# Pop7 – Ribonuclease P protein subunit p20 in Mus musculus [Q9DCH2]

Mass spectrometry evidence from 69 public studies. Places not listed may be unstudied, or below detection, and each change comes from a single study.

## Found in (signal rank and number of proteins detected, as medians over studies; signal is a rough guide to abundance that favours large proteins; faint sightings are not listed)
spinal cord stem cell cultures; no. 1400 of 7700 (1 study)
C2C12 myotubes; no. 1200 of 3600 (1 study)
bone marrow inflammatory monocytes; no. 2600 of 6700 (1 study)
BV-2 cells; no. 2800 of 7100 (2 studies, 2400 to 3100)
hematopoietic progenitor cells; no. 2800 of 6600 (1 study)
Neuro-2a cells; no. 3000 of 7200 (2 studies, 2300 to 3600)
IMG microglial cells; no. 3200 of 7700 (2 studies, 2400 to 4000)
microglia; no. 3100 of 7000 (1 study)
immortalized bone marrow-derived macrophages; no. 3000 of 6300 (1 study)
primary myoblasts; no. 2900 of 6000 (1 study)
kidney medullary cells; no. 2400 of 4200 (1 study)
Hepa 1-6 cells; no. 2600 of 4500 (1 study)
Paneth cells (Mus musculus with Salmonella enterica); no. 2800 of 4600 (1 study)
Paneth cells; no. 2800 of 4600 (1 study)
embryonic stem cells; no. 3400 of 6100 (7 studies, 980 to 5000)
small cell lung cancer cells; no. 3400 of 5700 (1 study)
CGR8 cells; no. 3500 of 6000 (1 study)
iKras PDAC cells; no. 3200 of 5100 (1 study)
heart; no. 3200 of 4900 (1 study)
CD4+ T cells; no. 3900 of 7100 (5 studies, 3100 to 4800)
J774A.1 cells; no. 3600 of 5900 (1 study)
BMA3.1A7 cells; no. 3500 of 5500 (1 study)
cancer-associated fibroblasts; no. 3600 of 5500 (1 study)
neuroblastoma tumor; no. 4400 of 8200 (2 studies, 2500 to 6300)
embryonic fibroblasts; no. 4500 of 7700 (5 studies, 3600 to 5800)
CD8+ T cells; no. 4300 of 7100 (5 studies, 3300 to 4500)
cytotoxic T cells; no. 4200 of 6600 (1 study)
RAW264.7 cells; no. 4100 of 6200 (1 study)
spleen; no. 4600 of 7600 (2 studies, 3100 to 6100)
N9 microglia; no. 4200 of 6300 (1 study)
Th2 cells; no. 4500 of 7100 (1 study)
NSC-34 cells; no. 4300 of 6300 (1 study)
pancreas; no. 5000 of 7900 (1 study)
intestinal epithelial cells; no. 4800 of 7300 (1 study)
retina; no. 5000 of 7700 (1 study)
pluripotent stem cells; no. 4800 of 7000 (1 study)
testis; no. 5600 of 9600 (2 studies, 5100 to 6100)
T cells; no. 5000 of 7400 (1 study)
pancreatic cancer cells; no. 4800 of 7100 (1 study)
cultured microglia; no. 4800 of 7000 (1 study)
liver; no. 4900 of 7100 (3 studies, 4000 to 5900)
MIN6 cells; no. 5800 of 8300 (1 study)

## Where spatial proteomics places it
nucleus; liver

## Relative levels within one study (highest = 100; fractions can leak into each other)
fractions of neural stem cells: cytosol 100, whole 61, nucleus 49
olfactory bulb 100, tectum 62, cerebellum 61, frontal cortex 58, down to striatum 31

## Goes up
LPS + IL-4 stimulation vs naive, in primary B cells from mouse lymph nodes, activated in culture: 3x (n=3)
anti-CD40 + IL-4 (40 h) vs naive, in B cells purified from lymph nodes of adult C57BL/6 mice: 1.7x (n=3)
anti-IgM + anti-CD40 (40 h) vs naive, in B cells purified from lymph nodes of adult C57BL/6 mice: 2x (n=3)
anti-IgM + anti-CD40 + IL-4 (40 h) vs naive, in B cells purified from lymph nodes of adult C57BL/6 mice: 1.9x (n=3)
anti-IgM + IL-4 (40 h) vs naive, in B cells purified from lymph nodes of adult C57BL/6 mice: 1.6x (n=3)
CD3/CD28 activation for 48 h vs non-stimulated, empty vector, in primary CD4+ T cells from mice transduced with an empty vector: 1.7x (n=4)
CD3/CD28 stimulation for 48 h vs not stimulated, Foxk1 knockout, in CD8+ T cells from wild-type mice: 1.8x (n=4)
Clpp knockout vs control, both with non-targeting siRNA, in immortalized mouse embryonic fibroblasts: quantified only in CLPP KO (n=3)
serum/LIF steady state vs 2iL ground state, in mouse E14Tg2a embryonic stem cells: quantified only in SL steady state (n=3)
2iL to serum/LIF for 3 days vs 2iL, in mouse E14Tg2a embryonic stem cells: quantified only in SL day 3 (n=3)
IgE and IL-33 vs untreated, in cultured primary mouse mast cells: 2.2x (n=4)
IgE, IL-4 and IL-33 vs untreated, in cultured primary mouse mast cells: 2.1x (n=4)

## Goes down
activated vs naive, in primary B cells from mouse lymph nodes: quantified only in Naive (n=3)
sorafenib vs DMSO, in C2C12 mouse myotubes: quantified only in DMSO control (n=3)
Lonp1 siRNA knockdown vs non-targeting siRNA, both in Clpp knockout cells, in immortalized mouse embryonic fibroblasts: quantified only in CLPP KO (n=3)
72 h of epiblast-like cell induction vs untreated, in mouse embryonic stem cells (E14TG2a) differentiated towards epiblast-like cells: 1.5x (n=4)
Neisseria OMVs (50 µg/mL, 24 h) vs PBS, in mouse macrophages in culture: 2x (n=3)
low arginine vs normal arginine medium, both with DMSO, in mouse MBEC4 brain microvascular endothelial cells: quantified only in DMSO control (n=3)
postnatal day 5 vs day 2, in oocytes isolated from mouse ovaries: quantified only in P2 (n=6)

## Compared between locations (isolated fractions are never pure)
nucleus vs cytosol, in mouse neural stem cells: 2.1x lower (n=4)